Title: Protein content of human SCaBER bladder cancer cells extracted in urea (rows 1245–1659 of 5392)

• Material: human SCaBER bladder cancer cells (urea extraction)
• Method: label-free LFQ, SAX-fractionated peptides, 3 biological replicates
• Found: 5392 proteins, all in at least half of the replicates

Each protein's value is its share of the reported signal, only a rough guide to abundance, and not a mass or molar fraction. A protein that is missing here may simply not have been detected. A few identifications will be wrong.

• DNTTIP2 [98 ppm]
• AP3D1 [98 ppm]
• LBR [98 ppm]
• LRRC40 [97 ppm]
• MEMO1 [97 ppm]
• EML2 [97 ppm]
• NCBP1 [97 ppm]
• MCFD2 [97 ppm]
• PGLS [97 ppm]
• FKBP1A [97 ppm]
• NUFIP2 [97 ppm]
• NOC4L [96 ppm]
• VPS26A [96 ppm]
• CPNE3 [96 ppm]
• PCYT1A [96 ppm]
• NDUFS2 [96 ppm]
• LONP1 [96 ppm]
• PPP2R5C [96 ppm]
• ZNRD2 [96 ppm]
• RBM14 [96 ppm]
• FRYL [96 ppm]
• BLVRB [96 ppm]
• DNAJC13 [96 ppm]
• BOP1 [96 ppm]
• HAT1 [95 ppm]
• LYPD3 [95 ppm]
• RPUSD2 [95 ppm]
• CTSC [95 ppm]
• CREG1 [95 ppm]
• POLA2 [95 ppm]
• GCDH [95 ppm]
• IFIT2 [95 ppm]
• GPAT3 [95 ppm]
• MOCOS [95 ppm]
• RAB6A [95 ppm]
• SHC1 [94 ppm]
• CMAS [94 ppm]
• QRICH1 [94 ppm]
• GATD3 [94 ppm]
• DNAAF5 [94 ppm]
• NHP2 [94 ppm]
• ITGB5 [94 ppm]
• POLR1A [94 ppm]
• ST13/ST13P5/ST13P4 [93 ppm]
• ACOT7 [93 ppm]
• LAS1L [93 ppm]
• OASL [93 ppm]
• BAG5 [93 ppm]
• KPNA1 [93 ppm]
• HGH1 [93 ppm]
• RAB5C [93 ppm]
• ARHGEF2 [93 ppm]
• PRMT5 [93 ppm]
• MRPS27 [93 ppm]
• CALU [93 ppm]
• TKFC [93 ppm]
• ANXA11 [92 ppm]
• SART1 [92 ppm]
• PTPN1 [92 ppm]
• DECR1 [92 ppm]
• EPS15 [92 ppm]
• TECR [91 ppm]
• SHMT1 [91 ppm]
• RAB1A [91 ppm]
• KPNA2 [91 ppm]
• ATP1B3 [91 ppm]
• NDUFA9 [91 ppm]
• CASP2 [91 ppm]
• RHPN2 [91 ppm]
• CCAR1 [91 ppm]
• FAH [91 ppm]
• RPA2 [91 ppm]
• SUCLG1 [91 ppm]
• NSF [90 ppm]
• CUL4A [90 ppm]
• FNTB [90 ppm]
• GFM1 [90 ppm]
• ABCC1 [90 ppm]
• PTRH2 [90 ppm]
• RPL27 [89 ppm]
• PPP1R12A [89 ppm]
• TUBGCP2 [89 ppm]
• PCID2 [89 ppm]
• SUPT6H [89 ppm]
• ZW10 [89 ppm]
• CD44 [89 ppm]
• SRRM2 [89 ppm]
• TRIP13 [89 ppm]
• PSMD14 [89 ppm]
• DTX3L [89 ppm]
• RRS1 [88 ppm]
• EIF4E2 [88 ppm]
• LUZP1 [88 ppm]
• CRYZ [88 ppm]
• TBL1XR1 [88 ppm]
• ZCCHC8 [88 ppm]
• TBCB [88 ppm]
• FIP1L1 [88 ppm]
• NAP1L4 [88 ppm]
• DNAJC8 [88 ppm]
• WDR12 [88 ppm]
• MRPL21 [87 ppm]
• CLNS1A [87 ppm]
• STXBP2 [87 ppm]
• GPS1 [87 ppm]
• NCAPD2 [87 ppm]
• FAHD1 [87 ppm]
• FEN1 [87 ppm]
• PTPN12 [87 ppm]
• LMNB1 [87 ppm]
• PRKAR1A [87 ppm]
• SLC12A2 [87 ppm]
• BSG [87 ppm]
• GNPNAT1 [87 ppm]
• METTL3 [87 ppm]
• FAM3C [87 ppm]
• DIP2B [86 ppm]
• BAG6 [86 ppm]
• SRP54 [86 ppm]
• ACO1 [86 ppm]
• LTN1 [86 ppm]
• NDUFA5 [86 ppm]
• TIMM44 [86 ppm]
• PPP4C [86 ppm]
• SCOC [86 ppm]
• HDHD5 [86 ppm]
• SPTLC1 [86 ppm]
• NELFB [85 ppm]
• UBAP2 [85 ppm]
• NEDD8 [85 ppm]
• FTO [85 ppm]
• DHRS7 [85 ppm]
• COLGALT1 [85 ppm]
• AAAS [85 ppm]
• LSM2 [85 ppm]
• IDH3B [84 ppm]
• EIF2B1 [84 ppm]
• ECI1 [84 ppm]
• EMD [84 ppm]
• GSDME [84 ppm]
• NIPSNAP1 [84 ppm]
• ARF5 [84 ppm]
• PRPF6 [84 ppm]
• CTPS2 [84 ppm]
• SPART [84 ppm]
• OAS2 [84 ppm]
• GNPDA1 [84 ppm]
• GPT2 [83 ppm]
• ARL1 [83 ppm]
• CAB39 [83 ppm]
• PPT1 [83 ppm]
• RASAL2 [83 ppm]
• GBE1 [82 ppm]
• OXCT1 [82 ppm]
• SCCPDH [82 ppm]
• GYS1 [82 ppm]
• CCN1 [82 ppm]
• LYPLA2 [82 ppm]
• ACAD9 [82 ppm]
• RBMX [82 ppm]
• CA2 [82 ppm]
• USP24 [82 ppm]
• ATG3 [81 ppm]
• CLN6 [81 ppm]
• MRPL49 [81 ppm]
• HMGB2 [81 ppm]
• RNPS1 [81 ppm]
• YKT6 [81 ppm]
• HIBADH [81 ppm]
• ATP5PD [81 ppm]
• NUP85 [81 ppm]
• ATXN10 [81 ppm]
• DDX24 [81 ppm]
• SNRNP70 [81 ppm]
• SRSF5 [81 ppm]
• PPFIBP1 [80 ppm]
• ARL6IP5 [80 ppm]
• LAMB1 [80 ppm]
• L2HGDH [80 ppm]
• ERGIC2 [80 ppm]
• RPL21 [80 ppm]
• PGM2L1 [80 ppm]
• ERLIN1 [80 ppm]
• CNOT2 [80 ppm]
• AGRN [80 ppm]
• ZMPSTE24 [80 ppm]
• SGTA [80 ppm]
• NRBP1 [80 ppm]
• SKIC3 [80 ppm]
• FTSJ3 [79 ppm]
• UCHL3 [79 ppm]
• TOP1 [79 ppm]
• NAA35 [79 ppm]
• GLIPR1 [79 ppm]
• ARHGDIB [79 ppm]
• MRPS16 [79 ppm]
• FASTKD2 [79 ppm]
• BROX [79 ppm]
• NPC1 [79 ppm]
• OPA1 [78 ppm]
• TM9SF2 [78 ppm]
• MTHFD2 [78 ppm]
• KIF11 [78 ppm]
• PTPN11 [78 ppm]
• CASP3 [78 ppm]
• SNX6 [78 ppm]
• LARP1 [78 ppm]
• USP10 [78 ppm]
• LPCAT1 [78 ppm]
• LMF2 [78 ppm]
• UROD [78 ppm]
• PIR [78 ppm]
• ABCF3 [78 ppm]
• HYPK [78 ppm]
• RPL10/RPL10L [77 ppm]
• MSTO1 [77 ppm]
• CTNNBL1 [77 ppm]
• ZNF281 [77 ppm]
• MRPL10 [77 ppm]
• DDRGK1 [77 ppm]
• NDUFA13 [77 ppm]
• PPP1R8 [77 ppm]
• WDR43 [77 ppm]
• HINT2 [77 ppm]
• DPP9 [77 ppm]
• UBE4A [77 ppm]
• CYB5B [77 ppm]
• TP53BP1 [77 ppm]
• DDX27 [76 ppm]
• SAE1 [76 ppm]
• NIBAN1 [76 ppm]
• ITPK1 [76 ppm]
• ATP2B1 [76 ppm]
• LDLR [76 ppm]
• DLST [76 ppm]
• ANAPC7 [75 ppm]
• SDF2L1 [75 ppm]
• ADAM10 [75 ppm]
• PPP5C [75 ppm]
• RIGI [75 ppm]
• DCTPP1 [75 ppm]
• NMES1 [75 ppm]
• FAF2 [75 ppm]
• RIF1 [75 ppm]
• HEBP1 [74 ppm]
• ITGAV [74 ppm]
• CORO7 [74 ppm]
• CDCP1 [74 ppm]
• HEATR5B [74 ppm]
• DST [74 ppm]
• CARS2 [74 ppm]
• KDM1A [74 ppm]
• PATJ [74 ppm]
• KPNA6 [74 ppm]
• SAP18 [74 ppm]
• ATP2B4 [74 ppm]
• CSNK1A1/CSNK1A1L [74 ppm]
• TAPBP [74 ppm]
• LAMC1 [73 ppm]
• TFCP2 [73 ppm]
• HIP1R [73 ppm]
• CTTN [73 ppm]
• SNRPD3 [73 ppm]
• TXNRD2 [73 ppm]
• DMXL1 [73 ppm]
• MCCC2 [73 ppm]
• TRIM16 [73 ppm]
• RDX [72 ppm]
• TPP1 [72 ppm]
• NOP53 [72 ppm]
• NMI [72 ppm]
• KRT81/KRT86/KRT83/… [72 ppm]
• EMG1 [72 ppm]
• RELCH [72 ppm]
• H2AC6/H2AC25/H2AC4 [72 ppm]
• PTPRF [72 ppm]
• PALS1 [72 ppm]
• DSC3 [72 ppm]
• POLR1B [72 ppm]
• BTAF1 [72 ppm]
• UTP4 [72 ppm]
• NAA25 [72 ppm]
• TFB2M [72 ppm]
• EIF2D [72 ppm]
• GNS [72 ppm]
• CDC27 [72 ppm]
• IRF6 [72 ppm]
• CSNK2A2 [72 ppm]
• SART3 [71 ppm]
• INIP [71 ppm]
• PRPF3 [71 ppm]
• ABCF2 [71 ppm]
• GSTM3 [71 ppm]
• CDS2 [71 ppm]
• PRXL2A [71 ppm]
• RAP1GDS1 [71 ppm]
• PRPSAP1 [71 ppm]
• C3 [71 ppm]
• RABL6 [71 ppm]
• C12orf57 [71 ppm]
• EBNA1BP2 [71 ppm]
• TOMM34 [70 ppm]
• ARAP1 [70 ppm]
• AAMP [70 ppm]
• CASP1 [70 ppm]
• CDK7 [70 ppm]
• OSBPL9 [70 ppm]
• DDT/DDTL [70 ppm]
• ELOC [70 ppm]
• ALDOC [70 ppm]
• ATOX1 [70 ppm]
• PEA15 [70 ppm]
• EXOSC10 [70 ppm]
• CCDC6 [70 ppm]
• FAM91A1 [69 ppm]
• RCN1 [69 ppm]
• THBS1 [69 ppm]
• SRPK2 [69 ppm]
• GPC1 [69 ppm]
• SNX3 [69 ppm]
• ADISSP [69 ppm]
• SMARCD2 [69 ppm]
• SKP1 [69 ppm]
• DDX47 [69 ppm]
• UBE2O [69 ppm]
• PDXDC1 [69 ppm]
• RABGAP1 [69 ppm]
• ITPR3 [69 ppm]
• PABPC4 [69 ppm]
• COPS6 [69 ppm]
• YWHAB [69 ppm]
• ARF6 [69 ppm]
• PDE12 [69 ppm]
• MRPL3 [68 ppm]
• PTGES2 [68 ppm]
• PFN2 [68 ppm]
• OCRL [68 ppm]
• PARP9 [68 ppm]
• AFDN [68 ppm]
• RAD23B [68 ppm]
• SMARCC1 [68 ppm]
• ZNFX1 [68 ppm]
• HEXB [68 ppm]
• STRN4 [68 ppm]
• UBA5 [67 ppm]
• PFDN6 [67 ppm]
• CYP51A1 [67 ppm]
• SF3B6 [67 ppm]
• RTF2 [67 ppm]
• ESYT2 [67 ppm]
• STAG2 [67 ppm]
• CARHSP1 [67 ppm]
• TXNL1 [67 ppm]
• MRPL12 [66 ppm]
• GTF3C1 [66 ppm]
• FBXL18 [66 ppm]
• MAPKAPK2 [66 ppm]
• DNAJC9 [66 ppm]
• MISP [66 ppm]
• PCSK9 [66 ppm]
• ZC3H14 [66 ppm]
• MAVS [66 ppm]
• BICD2 [66 ppm]
• DAP3 [66 ppm]
• GID8 [66 ppm]
• AP1M2 [66 ppm]
• CCS [66 ppm]
• ADNP [66 ppm]
• TJP2 [66 ppm]
• AGFG1 [66 ppm]
• MTX1 [66 ppm]
• PRSS23 [65 ppm]
• MRPL39 [65 ppm]
• SRRT [65 ppm]
• AFG2A [65 ppm]
• GNB4 [65 ppm]
• BTF3L4 [65 ppm]
• MRPL17 [65 ppm]
• RRP9 [65 ppm]
• SNX5 [64 ppm]
• OSBPL11 [64 ppm]
• LRCH3 [64 ppm]
• DNAJC7 [64 ppm]
• SUN1 [64 ppm]
• COPS5 [64 ppm]
• DCAF8 [64 ppm]
• STMN1 [64 ppm]
• BMS1 [64 ppm]
• KIF23 [64 ppm]
• DHRS4/DHRS4L2 [64 ppm]
• CNPY2 [64 ppm]
• TIMM8A [64 ppm]
• RNF213 [64 ppm]
• PCYOX1 [64 ppm]
• SRSF1 [64 ppm]
• AKR1C2 [63 ppm]
• DDX20 [63 ppm]
• CUL1 [63 ppm]
• PARP4 [63 ppm]
• TRA2A [63 ppm]
• DOCK7 [63 ppm]
• IPO11 [63 ppm]
• ERCC4 [63 ppm]
• EXOC1 [63 ppm]
• CLASP1 [63 ppm]
• TERF2IP [63 ppm]
• DCAF7 [63 ppm]
• POLR1C [63 ppm]
• SEPTIN8 [63 ppm]
• UBE3A [63 ppm]
• DCTN2 [63 ppm]
• NAA10 [63 ppm]
• PSMB2 [63 ppm]
• PRPF4 [63 ppm]
• PSMD6 [62 ppm]